## BORCS8 – BLOC-1-related complex subunit 8 in Homo sapiens [Q96FH0]

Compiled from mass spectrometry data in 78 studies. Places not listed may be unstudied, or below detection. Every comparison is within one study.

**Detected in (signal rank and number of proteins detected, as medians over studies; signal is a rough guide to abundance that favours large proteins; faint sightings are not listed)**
  monocyte-derived mature dendritic cells (Homo sapiens with Human alphaherpesvirus 1)	rank 1900 of 3900 (1 study)
  leukemic stem/progenitor cells	rank 2800 of 7800 (1 study)
  mature monocyte-derived dendritic cells (Homo sapiens with human herpesvirus 1)	rank 2000 of 3800 (1 study)
  peripheral blood mononuclear cells	rank 2700 of 6600 (1 study)
  blood neutrophils	rank 2200 of 4000 (2 studies, 2100 to 2200)
  mature monocyte-derived dendritic cells	rank 2200 of 3800 (1 study)
  monocyte-derived mature dendritic cells	rank 2200 of 3900 (1 study)
  skin tumor	rank 2900 of 6500 (1 study)
  mature monocyte-derived dendritic cells (Homo sapiens with human herpesvirus 2)	rank 2300 of 3800 (1 study)
  monocyte-derived mature dendritic cells (Homo sapiens with Human alphaherpesvirus 2)	rank 2300 of 3900 (1 study)
  pelvis bone marrow	rank 2700 of 5500 (1 study)
  mobilized peripheral blood CD34+ cells	rank 3400 of 8300 (1 study)
  neutrophils	rank 2800 of 5000 (1 study)
  iPSC-derived macrophages	rank 3900 of 9100 (1 study)
  OPM-2 cells	rank 3800 of 8100 (1 study)
  N/TERT-1 keratinocytes	rank 3500 of 6900 (1 study)
  AMO-1 cells	rank 3100 of 5300 (1 study)
  MM.1S cells	rank 3700 of 7000 (3 studies, 3300 to 5700)
  kidney tubulointerstitium	rank 3700 of 6800 (1 study)
  SW1463 cells	rank 4200 of 8600 (1 study)
  pancreatic islets	rank 3900 of 6900 (1 study)
  HEK293 cells	rank 4400 of 8900 (5 studies, 2300 to 6100)
  colon organoids	rank 3900 of 6800 (1 study)
  HEK293T cells	rank 4100 of 7400 (4 studies, 2500 to 5500)
  EA.hy926 cells	rank 4300 of 7900 (2 studies, 3800 to 4800)
  Flp-In 293 cells	rank 4200 of 7700 (1 study)
  bone marrow plasma cells	rank 3700 of 5900 (1 study)
  Huh7 cells	rank 4200 of 7400 (3 studies, 3600 to 5900)
  pancreatic neuroendocrine neoplasm	rank 4100 of 7000 (1 study)
  AML cells	rank 3900 of 6000 (1 study)
  VL-17A cells	rank 4000 of 6100 (1 study)
  MCF-7 cells	rank 4200 of 6800 (4 studies, 3400 to 4900)
  skin organoid epidermis	rank 4300 of 7100 (1 study)
  A549 cells	rank 4800 of 8700 (2 studies, 3900 to 5700)
  K562 cells	rank 4200 of 6700 (2 studies, 2500 to 5900)
  renal proximal tubular epithelial cells (Homo sapiens with BK polyomavirus)	rank 4200 of 6400 (1 study)
  PC-3 cells	rank 4900 of 8300 (2 studies, 3700 to 6000)
  renal proximal tubular epithelial cells	rank 4300 of 6400 (1 study)
  A375 cells	rank 4700 of 7900 (2 studies, 3800 to 5700)
  LNCaP cells	rank 5000 of 8800 (1 study)
  LP-1 cells	rank 4800 of 8100 (1 study)
  lymphoma cell lines	rank 5100 of 9100 (1 study)
  prefrontal cortex	rank 5100 of 8500 (1 study)
  exocrine pancreas	rank 4700 of 6700 (1 study)
  EBC-1 cells	rank 4800 of 7100 (1 study)
  PANC-1 cells	rank 5100 of 7800 (1 study)
  medulloblastoma	rank 5300 of 8200 (1 study)
  SW480 cells	rank 5400 of 8500 (1 study)
  aortic endothelial cells	rank 5500 of 8600 (1 study)
  medulloblastoma tumor	rank 5400 of 8300 (1 study)
  cerebral organoids	rank 5300 of 7800 (1 study)
  endothelial colony forming cells	rank 5600 of 8300 (1 study)
  lung endothelial cells	rank 5700 of 8500 (1 study)
  kidney endothelial cells	rank 5700 of 8500 (1 study)
  liver endothelial cells	rank 5700 of 8400 (1 study)
  cardiac endothelial cells	rank 5700 of 8400 (1 study)
  HEK293 Flp-In cells	rank 5900 of 8400 (1 study)
  HUVEC	rank 5900 of 8500 (1 study)
  HCT116 cells	rank 6100 of 9000 (1 study)
  colorectal tumor	rank 6900 of 10000 (1 study)

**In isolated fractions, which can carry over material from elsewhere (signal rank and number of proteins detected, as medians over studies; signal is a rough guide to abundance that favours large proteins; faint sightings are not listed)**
  A549 cells, late endosomes (Homo sapiens with Influenza A virus)	rank 1200 of 7200 (1 study)

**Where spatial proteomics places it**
  lysosome	HEK293 cells, iNeurons
  endoplasmic reticulum (UniProt gives lysosome)	A549 cells

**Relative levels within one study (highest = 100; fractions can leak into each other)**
  haematopoietic and lymphoid cancer cell lines 100, biliary tract cancer cell lines 92, prostate cancer cell lines 72, esophagus cancer cell lines 68, down to thyroid cancer cells 23
  TALL-104 cells 100, Kasumi-10 cells 80, MN-60 cells 76, DND-41 cells 71, down to NALL-1 cells 35

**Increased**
  vemurafenib (24 h) vs untreated [human A375 melanoma cells]: 2.2x (n=3)
  embryoid body differentiation vs undifferentiated stem cells [embryoid bodies differentiated from human H9 embryonic stem cells vs human H9 embryonic stem cells]: 1.3x (n=3)
  gefitinib-resistant HCC827/GR vs parental HCC827 [human HCC827 lung adenocarcinoma cells]: 2.3x (n=3)
  non-peripartum cardiomyopathy vs healthy donors [left ventricular myocardium of adult women]: 1.8x (n=4)
  Inflachromene (5 days) vs untreated [proliferative early-passage human IMR90 lung fibroblasts]: 2.1x (n=3)
  replicative senescence vs proliferative cells [human IMR90 lung fibroblasts]: 1.6x (n=4)
  induced hepatocytes vs iPSCs, both control [induced hepatocytes differentiated from human iPSCs in culture vs human induced pluripotent stem cells]: quantified only in iHep control (n=5)
  day 2 vs day 0 of neuronal differentiation [H9 human embryonic stem cells differentiating into induced neurons by NGN2 induction]: 1.4x (n=2)
  day 4 vs day 0 of neuronal differentiation [H9 human embryonic stem cells differentiating into induced neurons by NGN2 induction]: 1.4x (n=2)
  day 6 vs day 0 of neuronal differentiation [H9 human embryonic stem cells differentiating into induced neurons by NGN2 induction]: 1.3x (n=2)
  day 8 vs day 0 of neuronal differentiation [H9 human embryonic stem cells differentiating into induced neurons by NGN2 induction]: 1.5x (n=2); this study has 2 more such comparisons
  day 7 of differentiation vs day 0 iPSCs [human Ff-I01 iPSCs differentiated into hepatocyte-like cells in 2D culture]: 2.3x (n=3)
  day 9 of differentiation vs day 0 iPSCs [human Ff-I01 iPSCs differentiated into hepatocyte-like cells in 2D culture]: 2.6x (n=3)
  day 11 of differentiation vs day 0 iPSCs [human Ff-I01 iPSCs differentiated into hepatocyte-like cells in 2D culture]: 3x (n=3)
  day 13 of differentiation vs day 0 iPSCs [human Ff-I01 iPSCs differentiated into hepatocyte-like cells in 2D culture]: 3.8x (n=3); this study has 2 more such comparisons
  day 8 vs day 0 of neuronal induction, 2D culture [human ReNcell neural stem cells differentiated into neurons]: 1.3x (n=2)
  differentiated vs undifferentiated, wild type [human SH-SY5Y neuroblastoma cells]: 2.8x (n=3)

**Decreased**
  EBV infection (2 days) vs uninfected [primary B cells isolated from human peripheral blood and cultured]: 1.3x (n=3)
  EBV infection (4 days) vs uninfected [primary B cells isolated from human peripheral blood and cultured]: 1.6x (n=3)
  EBV infection (7 days) vs uninfected [primary B cells isolated from human peripheral blood and cultured]: 1.5x (n=3)
  EBV infection (14 days) vs uninfected [primary B cells isolated from human peripheral blood and cultured]: 1.6x (n=3)
  LYSET knockout vs wild type [lysosomes purified from human HEK293T cells]: 3.6x (n=3)
  iPSC 201B7 vs parental dermal fibroblasts [human induced pluripotent stem cells 201B7 vs human dermal fibroblasts HDF1388 in culture]: 4.3x (n=3)

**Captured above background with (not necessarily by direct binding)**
  V5-BORCS8 pull-down vs V5-EGFP pull-down, both without IFNα [anti-V5 pull-downs from human A549 cells expressing doxycycline-induced V5-tagged proteins]: quantified only in BORCS8 mock (n=2)

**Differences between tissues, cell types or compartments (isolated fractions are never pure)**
  late vs early endosomes, infected without amphotericin B [Homo sapiens A549 cells]: 3.6x higher (n=3)

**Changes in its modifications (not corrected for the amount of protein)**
  S118 phosphorylation (Q96FH0): 10% serum (10 min) vs untreated [human cardiac myocytes (HCM) in culture]: 3x higher (n=4)
  S118 phosphorylation (Q96FH0): 10% serum (10 min) vs untreated [human HaCaT cells]: 11x higher (n=4)